**Canis lupus Laminin subunit beta 1 (LAMB1)**

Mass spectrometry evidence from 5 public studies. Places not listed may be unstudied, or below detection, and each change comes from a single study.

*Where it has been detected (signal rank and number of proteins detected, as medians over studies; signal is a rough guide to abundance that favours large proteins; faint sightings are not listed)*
- cerebrospinal fluid	rank 440 of 1000 (1 study)
- endothelial colony-forming cells	rank 1700 of 7200 (1 study)

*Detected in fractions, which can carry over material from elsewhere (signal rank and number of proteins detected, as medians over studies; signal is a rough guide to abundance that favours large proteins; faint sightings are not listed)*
- MDCK cells, extracellular vesicles	rank 21 of 780 (1 study)
- adipose-derived mesenchymal stem cells, culture medium	rank 46 of 770 (1 study)
- cerebrospinal fluid, SEC fraction 4	rank 86 of 1100 (1 study)
- cerebrospinal fluid, SEC fraction 5	rank 140 of 1200 (1 study)
- dog uterine stromal cells, extracellular vesicles	rank 330 of 2200 (1 study)
- cerebrospinal fluid, extracellular vesicles	rank 290 of 1300 (1 study)

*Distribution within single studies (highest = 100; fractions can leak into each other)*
- fractions of cerebrospinal fluid: SEC fraction 4 100, SEC fraction 5 25, extracellular vesicles 14, whole 4, down to depleted of abundant proteins 3

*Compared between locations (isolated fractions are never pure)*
- SEC fraction 3 (EV-enriched) vs intact CSF, in pooled cerebrospinal fluid from dogs: 3.5-fold higher (n=3)
- SEC fraction 3 vs SEC fraction 4, in pooled cerebrospinal fluid from dogs: 9.9-fold lower (n=3)